## RPL23A – Large ribosomal subunit protein uL23 in Bos taurus

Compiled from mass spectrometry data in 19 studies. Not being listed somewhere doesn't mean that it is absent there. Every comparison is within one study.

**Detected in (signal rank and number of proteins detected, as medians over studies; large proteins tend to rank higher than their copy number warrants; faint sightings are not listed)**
myoblasts	no. 93 of 4800 (1 study)
submandibular gland	no. 160 of 3100 (1 study)
cumulus cells	no. 130 of 2100 (1 study)
granulosa cells	no. 340 of 4100 (1 study)
endometrial epithelial cells	no. 220 of 1700 (1 study)
anterior pituitary	no. 340 of 3800 (1 study)
oocytes	no. 180 of 560 (1 study)
testis	no. 580 of 4400 (1 study)
blastocyst	no. 470 of 2000 (1 study)
4-6 cell embryo	no. 450 of 1600 (1 study)
8-12 cell embryo	no. 460 of 1600 (1 study)
rumen epithelium	no. 740 of 3000 (1 study)
kidney	no. 1100 of 5200 (1 study)
milk somatic cells	no. 740 of 1500 (1 study)
corpus luteum	no. 920 of 1700 (1 study)
arcuate nucleus	no. 1600 of 4300 (1 study)

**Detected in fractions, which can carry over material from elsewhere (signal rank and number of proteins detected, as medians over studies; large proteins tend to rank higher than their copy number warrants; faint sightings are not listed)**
uterine fluid, extracellular vesicles	no. 210 of 1600 (2 studies, 150 to 260)
heart, mitochondria	no. 440 of 3500 (1 study)
ovarian medulla, decellularized extracellular matrix	no. 380 of 2200 (1 study)
ovarian cortex, decellularized extracellular matrix	no. 380 of 1900 (1 study)

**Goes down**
corpus luteum of German Fleckvieh dairy cows | estrous cycle day 8-12 vs day 5-7 | 1.9-fold (n=8)
primary bovine myoblast lines derived from skeletal muscle and expanded in culture | conventional differentiation medium vs undifferentiated myoblasts in myoblast medium | 1.5-fold (n=2)

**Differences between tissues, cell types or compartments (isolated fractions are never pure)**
insoluble fraction of lens cortex fiber cells from bovine lenses | outer cortex region 1 vs outer cortex region 2 | 4.4-fold higher (n=4)